Title: GNAQ (Uncharacterized protein) in Gallus gallus [Q5F3B5]

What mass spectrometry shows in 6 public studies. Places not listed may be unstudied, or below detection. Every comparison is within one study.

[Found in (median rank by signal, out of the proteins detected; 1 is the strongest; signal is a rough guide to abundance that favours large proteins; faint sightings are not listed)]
• brain: #470 of 6300 (1 study)
• egg vitelline membrane: #71 of 120 (1 study)
• liver: #2700 of 5300 (1 study)
• midbrain: #3500 of 5800 (1 study)
• chondrogenic micromass culture: #3800 of 5900 (1 study)

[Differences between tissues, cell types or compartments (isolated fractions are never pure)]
• migrasomes (collagen) vs cell body, in Gallus gallus embryo cells: 3.3-fold higher (n=3)
• migrasomes (trypsin) vs cell body, in Gallus gallus embryo cells: 2.4-fold higher (n=2)